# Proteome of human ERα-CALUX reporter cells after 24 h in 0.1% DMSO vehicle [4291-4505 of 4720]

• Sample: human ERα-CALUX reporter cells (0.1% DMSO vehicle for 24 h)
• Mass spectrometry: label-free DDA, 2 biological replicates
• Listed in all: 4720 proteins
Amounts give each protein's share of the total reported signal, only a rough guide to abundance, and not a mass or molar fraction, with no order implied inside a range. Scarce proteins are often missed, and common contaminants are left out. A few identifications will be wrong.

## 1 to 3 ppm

| gene name | protein id | name |
| --- | --- | --- |
| ABCB1 | P08183 | ATP-dependent translocase ABCB1 |
| ABCB10 | Q9NRK6 | ATP-binding cassette sub-family B member 10, mitochondrial |
| ACAP2 | Q15057 | Arf-GAP with coiled-coil, ANK repeat and PH domain-containing protein 2 |
| ACTR5 | Q9H9F9 | Actin-related protein 5 |
| ADGRL2 | A0A6I8PRJ0 | Latrophilin-2 |
| AFG2B | Q9BVQ7 | ATPase family gene 2 protein homolog B |
| AGO3 | Q9H9G7 | Protein argonaute-3 |
| ALDH5A1 | P51649 | Succinate-semialdehyde dehydrogenase, mitochondrial |
| ALG1 | Q9BT22 | Chitobiosyldiphosphodolichol beta-mannosyltransferase |
| ARHGEF11 | O15085 | Rho guanine nucleotide exchange factor 11 |
| ARHGEF12 | Q9NZN5 | Rho guanine nucleotide exchange factor 12 |
| ARMC6 | Q6NXE6 | Armadillo repeat-containing protein 6 |
| ASMTL | O95671 | Probable bifunctional dTTP/UTP pyrophosphatase/methyltransferase protein |
| ATN1 | P54259 | Atrophin-1 |
| ATRX | P46100 | Transcriptional regulator ATRX |
| AURKA | O14965 | Aurora kinase A |
| BCKDK | O14874 | Branched-chain alpha-ketoacid dehydrogenase kinase |
| BCL11B | Q9C0K0 | B-cell lymphoma/leukemia 11B |
| BID | P55957 | BH3-interacting domain death agonist |
| BLTP3B | A0JNW5 | Bridge-like lipid transfer protein family member 3B |
| BNIP2 | Q12982 | BCL2/adenovirus E1B 19 kDa protein-interacting protein 2 |
| C6orf89 | Q6UWU4 | Bombesin receptor-activated protein C6orf89 |
| CAPN5 | O15484 | Calpain-5 |
| CCDC43 | Q96MW1 | Coiled-coil domain-containing protein 43 |
| CCDC85C | A6NKD9 | Coiled-coil domain-containing protein 85C |
| CCDC9 | Q9Y3X0 | Coiled-coil domain-containing protein 9 |
| CEP76 | Q8TAP6 | Centrosomal protein of 76 kDa |
| CERT1 | Q9Y5P4 | Ceramide transfer protein |
| CHAF1A | Q13111 | Chromatin assembly factor 1 subunit A |
| CIAO1 | O76071 | Probable cytosolic iron-sulfur protein assembly protein CIAO1 |
| CIC | Q96RK0 | Protein capicua homolog |
| CKMT1A | P12532 | Creatine kinase U-type, mitochondrial |
| CLIP4 | B5MCH3 | CAP-Gly domain-containing linker protein 4 |
| CMBL | Q96DG6 | Carboxymethylenebutenolidase homolog |
| CNOT11 | Q9UKZ1 | CCR4-NOT transcription complex subunit 11 |
| COG3 | Q96JB2 | Conserved oligomeric Golgi complex subunit 3 |
| CPNE2 | Q96FN4 | Copine-2 |
| CPNE8 | Q86YQ8 | Copine-8 |
| CRLF3 | Q8IUI8 | Cytokine receptor-like factor 3 |
| CRYBG3 | Q68DQ2 | Very large A-kinase anchor protein |
| CTSL | P07711 | Procathepsin L |
| CYRIA | Q9H0Q0 | CYFIP-related Rac1 interactor A |
| DCUN1D5 | Q9BTE7 | DCN1-like protein 5 |
| DDX43 | Q9NXZ2 | Probable ATP-dependent RNA helicase DDX43 |
| DGCR8 | Q8WYQ5 | Microprocessor complex subunit DGCR8 |
| DGUOK | Q16854 | Deoxyguanosine kinase, mitochondrial |
| DHX33 | Q9H6R0 | ATP-dependent RNA helicase DHX33 |
| DIAPH3 | Q9NSV4 | Protein diaphanous homolog 3 |
| DNAJC16 | Q9Y2G8 | DnaJ homolog subfamily C member 16 |
| DPH2 | Q9BQC3 | 2-(3-amino-3-carboxypropyl)histidine synthase subunit 2 |
| DUS3L | Q96G46 | tRNA-dihydrouridine(47) synthase [NAD(P)(+)]-like |
| DVL2 | O14641 | Segment polarity protein dishevelled homolog DVL-2 |
| EBAG9 | O00559 | Receptor-binding cancer antigen expressed on SiSo cells |
| EGLN1 | Q9GZT9 | Egl nine homolog 1 |
| EHD3 | Q9NZN3 | EH domain-containing protein 3 |
| EIF2AK4 | Q9P2K8 | eIF-2-alpha kinase GCN2 |
| ELL | P55199 | RNA polymerase II elongation factor ELL |
| EPM2AIP1 | Q7L775 | EPM2A-interacting protein 1 |
| ERCC3 | P19447 | General transcription and DNA repair factor IIH helicase/translocase subunit XPB |
| EXT2 | Q93063 | Exostosin-2 |
| EZH2 | Q15910 | Histone-lysine N-methyltransferase EZH2 |
| FBLL1 | A6NHQ2 | RNA 2'-O-methyltransferase FBLL1 |
| FBXO3 | Q9UK99 | F-box only protein 3 |
| FLYWCH2/FLYWCH1 | Q96CP2 | FLYWCH family member 2 |
| FNBP1 | Q96RU3 | Formin-binding protein 1 |
| GALNT10 | Q86SR1 | Polypeptide N-acetylgalactosaminyltransferase 10 |
| GFER | P55789 | FAD-linked sulfhydryl oxidase ALR |
| GFM2 | Q969S9 | Ribosome-releasing factor 2, mitochondrial |
| GGA2 | Q9UJY4 | ADP-ribosylation factor-binding protein GGA2 |
| GNPDA1 | P46926 | Glucosamine-6-phosphate deaminase 1 |
| GON7 | Q9BXV9 | EKC/KEOPS complex subunit GON7 |
| GPATCH11 | Q8N954 | G patch domain-containing protein 11 |
| GTF2A1 | P52655 | Transcription initiation factor IIA subunit 1 |
| HACD2 | Q6Y1H2 | Very-long-chain (3R)-3-hydroxyacyl-CoA dehydratase 2 |
| HDHD2 | Q9H0R4 | Haloacid dehalogenase-like hydrolase domain-containing protein 2 |
| HINT3 | Q9NQE9 | Adenosine 5'-monophosphoramidase HINT3 |
| HMG20A | Q9NP66 | High mobility group protein 20A |
| HOMER1 | Q86YM7 | Homer protein homolog 1 |
| IGSF8 | Q969P0 | Immunoglobulin superfamily member 8 |
| INTS5 | Q6P9B9 | Integrator complex subunit 5 |
| INTS6 | Q9UL03 | Integrator complex subunit 6 |
| INTS7 | Q9NVH2 | Integrator complex subunit 7 |
| INTS9 | Q9NV88 | Integrator complex subunit 9 |
| KIF15 | Q9NS87 | Kinesin-like protein KIF15 |
| KIF3A | Q9Y496 | Kinesin-like protein KIF3A |
| L3MBTL3 | Q96JM7 | Lethal(3)malignant brain tumor-like protein 3 |
| LAMB2 | P55268 | Laminin subunit beta-2 |
| LAT2 | Q9GZY6 | Linker for activation of T-cells family member 2 |
| LDLR | P01130 | Low-density lipoprotein receptor |
| LOXL2 | Q9Y4K0 | Lysyl oxidase homolog 2 |
| LRRC4B | Q9NT99 | Leucine-rich repeat-containing protein 4B |
| MAN1A2 | O60476 | Mannosyl-oligosaccharide 1,2-alpha-mannosidase IB |
| MAPKAPK3 | Q16644 | MAP kinase-activated protein kinase 3 |
| MARK3 | P27448 | MAP/microtubule affinity-regulating kinase 3 |
| MATN2 | O00339 | Matrilin-2 |
| MED17 | Q9NVC6 | Mediator of RNA polymerase II transcription subunit 17 |
| MEF2D | Q14814 | Myocyte-specific enhancer factor 2D |
| METTL16 | Q86W50 | RNA N(6)-adenosine-methyltransferase METTL16 |
| MOSPD2 | Q8NHP6 | Motile sperm domain-containing protein 2 |
| MPDU1 | O75352 | Mannose-P-dolichol utilization defect 1 protein |
| MPI | P34949 | Mannose-6-phosphate isomerase |
| MPP7 | Q5T2T1 | MAGUK p55 subfamily member 7 |
| MRM1 | Q6IN84 | rRNA methyltransferase 1, mitochondrial |
| MSRA | Q9UJ68 | Mitochondrial peptide methionine sulfoxide reductase |
| MTERF3 | Q96E29 | Transcription termination factor 3, mitochondrial |
| MTRR | Q9UBK8 | Methionine synthase reductase |
| MYO18B | Q8IUG5 | Unconventional myosin-XVIIIb |
| N4BP1 | O75113 | NEDD4-binding protein 1 |
| NCAPH2 | Q6IBW4 | Condensin-2 complex subunit H2 |
| NCOA2 | Q15596 | Nuclear receptor coactivator 2 |
| NDUFB8 | O95169 | NADH dehydrogenase [ubiquinone] 1 beta subcomplex subunit 8, mitochondrial |
| NFASC | O94856 | Neurofascin |
| NHSL2 | Q5HYW2 | NHS-like protein 2 |
| NOB1 | Q9ULX3 | RNA-binding protein NOB1 |
| NOP10 | Q9NPE3 | H/ACA ribonucleoprotein complex subunit 3 |
| NPC1 | O15118 | NPC intracellular cholesterol transporter 1 |
| NSMCE1 | Q8WV22 | Non-structural maintenance of chromosomes element 1 homolog |
| NUBP1 | P53384 | Cytosolic Fe-S cluster assembly factor NUBP1 |
| NUDT19 | A8MXV4 | Acyl-coenzyme A diphosphatase NUDT19 |
| OSGEPL1 | Q9H4B0 | tRNA N6-adenosine threonylcarbamoyltransferase, mitochondrial |
| OVCA2 | Q8WZ82 | Esterase OVCA2 |
| P3H4 | Q92791 | Endoplasmic reticulum protein SC65 |
| PACS1 | Q6VY07 | Phosphofurin acidic cluster sorting protein 1 |
| PANK4 | Q9NVE7 | 4'-phosphopantetheine phosphatase |
| PCM1 | Q15154 | Pericentriolar material 1 protein |
| PDK2 | Q15119 | [Pyruvate dehydrogenase (acetyl-transferring)] kinase isozyme 2, mitochondrial |
| PEX3 | P56589 | Peroxisomal biogenesis factor 3 |
| PHF14 | O94880 | PHD finger protein 14 |
| PHKG2 | P15735 | Phosphorylase b kinase gamma catalytic chain, liver/testis isoform |
| PIK3R1 | P27986 | Phosphatidylinositol 3-kinase regulatory subunit alpha |
| PJA2 | O43164 | E3 ubiquitin-protein ligase Praja-2 |
| PLK1 | P53350 | Serine/threonine-protein kinase PLK1 |
| PLXND1 | Q9Y4D7 | Plexin-D1 |
| PM20D2 | Q8IYS1 | Xaa-Arg dipeptidase |
| PNPLA8 | Q9NP80 | Calcium-independent phospholipase A2-gamma |
| POGLUT1 | Q8NBL1 | Protein O-glucosyltransferase 1 |
| POLR2M | P0CAP2 | DNA-directed RNA polymerase II subunit GRINL1A |
| POLR3A | O14802 | DNA-directed RNA polymerase III subunit RPC1 |
| PPIL2 | Q13356 | RING-type E3 ubiquitin-protein ligase PPIL2 |
| PPOX | P50336 | Protoporphyrinogen oxidase |
| PRDM2 | Q13029 | PR domain zinc finger protein 2 |
| PRKAB2 | O43741 | 5'-AMP-activated protein kinase subunit beta-2 |
| PTPRK | Q15262 | Receptor-type tyrosine-protein phosphatase kappa |
| PWWP2A | Q96N64 | PWWP domain-containing protein 2A |
| RAB27A | P51159 | Ras-related protein Rab-27A |
| RABGGTA | Q92696 | Geranylgeranyl transferase type-2 subunit alpha |
| RABIF | P47224 | Guanine nucleotide exchange factor MSS4 |
| RABL3 | Q5HYI8 | Rab-like protein 3 |
| RBSN | Q9H1K0 | Rabenosyn-5 |
| RICTOR | Q6R327 | Rapamycin-insensitive companion of mTOR |
| RIOK2 | Q9BVS4 | Serine/threonine-protein kinase RIO2 |
| RLF | Q13129 | Zinc finger protein Rlf |
| RMND5A | Q9H871 | E3 ubiquitin-protein transferase RMND5A |
| ROBO1 | Q9Y6N7 | Roundabout homolog 1 |
| RPUSD4 | Q96CM3 | Pseudouridylate synthase RPUSD4, mitochondrial |
| RREB1 | Q92766 | Ras-responsive element-binding protein 1 |
| RSRC2 | Q7L4I2 | Arginine/serine-rich coiled-coil protein 2 |
| SEC62 | Q99442 | Translocation protein SEC62 |
| SELENBP1 | Q13228 | Methanethiol oxidase |
| SETD3 | Q86TU7 | Actin-histidine N-methyltransferase |
| SHOC2 | Q9UQ13 | Leucine-rich repeat protein SHOC-2 |
| SLC16A2 | P36021 | Monocarboxylate transporter 8 |
| SLC27A1 | Q6PCB7 | Long-chain fatty acid transport protein 1 |
| SMAP2 | Q8WU79 | Stromal membrane-associated protein 2 |
| SNAPC1 | Q16533 | snRNA-activating protein complex subunit 1 |
| SNCA | P37840 | Alpha-synuclein |
| SORBS3 | O60504 | Vinexin |
| SOWAHC | Q53LP3 | Ankyrin repeat domain-containing protein SOWAHC |
| SPEG | Q15772 | Striated muscle preferentially expressed protein kinase |
| SPTBN2 | A0A087WYQ1 | Spectrin beta chain |
| SRSF8 | Q9BRL6 | Serine/arginine-rich splicing factor 8 |
| STARD3NL | O95772 | STARD3 N-terminal-like protein |
| STK33 | Q9BYT3 | Serine/threonine-protein kinase 33 |
| STX2 | P32856 | Syntaxin-2 |
| SYPL1 | Q16563 | Synaptophysin-like protein 1 |
| TAB1 | Q15750 | TGF-beta-activated kinase 1 and MAP3K7-binding protein 1 |
| TANC1 | Q9C0D5 | Protein TANC1 |
| TAOK2 | Q9UL54 | Serine/threonine-protein kinase TAO2 |
| TAX1BP1 | Q86VP1 | Tax1-binding protein 1 |
| TBC1D22B | Q9NU19 | TBC1 domain family member 22B |
| TGFBR1 | P36897 | TGF-beta receptor type-1 |
| THADA | Q6YHU6 | tRNA (32-2'-O)-methyltransferase regulator THADA |
| TIMELESS | Q9UNS1 | Protein timeless homolog |
| TIMM8A | O60220 | Mitochondrial import inner membrane translocase subunit Tim8 A |
| TK1 | P04183 | Thymidine kinase, cytosolic |
| TMCO3 | Q6UWJ1 | Transmembrane and coiled-coil domain-containing protein 3 |
| TMEM209 | Q96SK2 | Transmembrane protein 209 |
| TMEM70 | Q9BUB7 | Transmembrane protein 70, mitochondrial |
| TMEM87A | Q8NBN3 | Transmembrane protein 87A |
| TPRN | Q4KMQ1 | Taperin |
| TPST1 | O60507 | Protein-tyrosine sulfotransferase 1 |
| TRIM21 | P19474 | E3 ubiquitin-protein ligase TRIM21 |
| TRIM65 | Q6PJ69 | E3 ubiquitin-protein ligase TRIM65 |
| TRNAU1AP | Q9NX07 | tRNA selenocysteine 1-associated protein 1 |
| TRUB1 | Q8WWH5 | Pseudouridylate synthase TRUB1 |
| TXNL4A | P83876 | Thioredoxin-like protein 4A |
| UBAC1 | Q9BSL1 | Ubiquitin-associated domain-containing protein 1 |
| UBR3 | Q6ZT12 | E3 ubiquitin-protein ligase UBR3 |
| UBXN2B | Q14CS0 | UBX domain-containing protein 2B |
| URB1 | O60287 | Nucleolar pre-ribosomal-associated protein 1 |
| USP16 | Q9Y5T5 | Ubiquitin carboxyl-terminal hydrolase 16 |
| USP34 | Q70CQ2 | Ubiquitin carboxyl-terminal hydrolase 34 |
| USP6NL | Q92738 | USP6 N-terminal-like protein |
| VAMP4 | O75379 | Vesicle-associated membrane protein 4 |
| VKORC1L1 | A0A3B3ISV4 | vitamin-K-epoxide reductase (warfarin-sensitive) |
| VPS37A | Q8NEZ2 | Vacuolar protein sorting-associated protein 37A |
| VPS51 | Q9UID3 | Vacuolar protein sorting-associated protein 51 homolog |
| ZBED5 | Q49AG3 | Zinc finger BED domain-containing protein 5 |
| ZBTB40 | Q9NUA8 | Zinc finger and BTB domain-containing protein 40 |
| ZBTB7A | O95365 | Zinc finger and BTB domain-containing protein 7A |
| ZC3H3 | Q8IXZ2 | Zinc finger CCCH domain-containing protein 3 |
| ZMYM2 | Q9UBW7 | Zinc finger MYM-type protein 2 |
| ZNF516 | Q92618 | Zinc finger protein 516 |
| ZNF865 | P0CJ78 | Zinc finger protein 865 |
| ZNFX1 | Q9P2E3 | NFX1-type zinc finger-containing protein 1 |